== 40S ribosomal protein s10-like protein (CTHT_0002610) in Chaetomium thermophilum [G0RZD8] ==

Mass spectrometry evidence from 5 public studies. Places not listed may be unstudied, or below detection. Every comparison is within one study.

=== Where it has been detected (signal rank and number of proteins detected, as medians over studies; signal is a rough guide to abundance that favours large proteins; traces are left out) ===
* cultured cells | rank 96 of 5000 (1 study)
* mycelium | rank 1000 of 3700 (1 study)

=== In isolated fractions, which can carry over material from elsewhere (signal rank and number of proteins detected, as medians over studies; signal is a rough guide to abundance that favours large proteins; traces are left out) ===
* cultured cells, high-molecular-weight SEC fractions | rank 54 of 3000 (1 study)

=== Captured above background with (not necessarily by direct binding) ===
* Naa15 pull-down vs untagged wild-type control [IgG-Sepharose TAP pull-outs from mycelium of Chaetomium thermophilum]: 2.8x (n=3)
* SND3-TwinStrep/CCDC47-FLAG pull-down vs wild-type control pull-down, both in the ribosome-pellet fraction [ribosome-pellet fraction of anti-FLAG pull-downs from Chaetomium thermophilum membranes]: 2.6x (n=4)